CSPG4 (Chondroitin sulfate proteoglycan 4), Macaca mulatta [F7GL19]

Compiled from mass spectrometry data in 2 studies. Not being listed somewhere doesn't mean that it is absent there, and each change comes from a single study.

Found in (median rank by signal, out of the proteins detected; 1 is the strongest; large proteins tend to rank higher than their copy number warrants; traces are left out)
- femoral vein | no. 150 of 3300 (1 study)
- thymus | no. 320 of 6800 (1 study)
- aortic arch | no. 760 of 4800 (1 study)
- femoral artery | no. 840 of 3500 (1 study)
- carotid artery | no. 1000 of 4500 (1 study)
- thyroid gland | no. 1200 of 5000 (1 study)
- cecum | no. 1400 of 6500 (1 study)
- lung | no. 1700 of 6200 (1 study)
- ileocecum | no. 1600 of 5300 (1 study)
- skin of back | no. 1900 of 5300 (1 study)
- uterus | no. 1900 of 4800 (1 study)
- stomach | no. 2300 of 6600 (1 study)
- facial skin | no. 2100 of 3400 (1 study)
- duodenum | no. 2800 of 5900 (1 study)
- fallopian tube | no. 3700 of 6400 (1 study)
- adrenal gland | no. 4100 of 7100 (1 study)

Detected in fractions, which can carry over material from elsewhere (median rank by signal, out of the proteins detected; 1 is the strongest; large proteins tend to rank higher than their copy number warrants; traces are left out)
- amniotic fluid, depleted of abundant proteins | no. 260 of 1300 (1 study)

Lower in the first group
- albumin-depleted amniotic fluid from pregnant rhesus macaques; gestation day 110 vs day 85: 1.7-fold (n=7)
- albumin-depleted amniotic fluid from pregnant rhesus macaques; gestation day 135 vs day 85: 1.7-fold (n=7)